# Gallus gallus UQCRQ Complex III subunit 8

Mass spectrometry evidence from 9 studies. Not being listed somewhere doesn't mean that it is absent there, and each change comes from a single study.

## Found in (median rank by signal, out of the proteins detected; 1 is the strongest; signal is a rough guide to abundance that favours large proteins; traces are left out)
- midbrain; rank 320 of 5800 (1 study)
- chondrogenic micromass culture; rank 640 of 5900 (1 study)
- liver; rank 550 of 3300 (2 studies, 520 to 580)
- brain; rank 1200 of 6300 (1 study)
- skeletal muscle; rank 560 of 1000 (1 study)
- DT40 cells; rank 1500 of 5100 (2 studies, 740 to 2300)

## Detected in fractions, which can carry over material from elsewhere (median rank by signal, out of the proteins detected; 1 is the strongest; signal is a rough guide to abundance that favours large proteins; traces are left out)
- pectoralis major muscle, sarcoplasmic reticulum; rank 200 of 1700 (1 study)

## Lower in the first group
- chondrogenic micromass cultures from chicken embryonic limb bud chondroprogenitor cells; day 15 vs day 1 of chondrogenic culture: 3.2× (n=3)
- chondrogenic micromass cultures from chicken embryonic limb bud chondroprogenitor cells; day 6 vs day 1 of chondrogenic culture: 2.7× (n=3)

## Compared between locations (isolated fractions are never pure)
- Gallus gallus embryo cells; migrasomes (trypsin) vs cell body: 3× higher (n=2)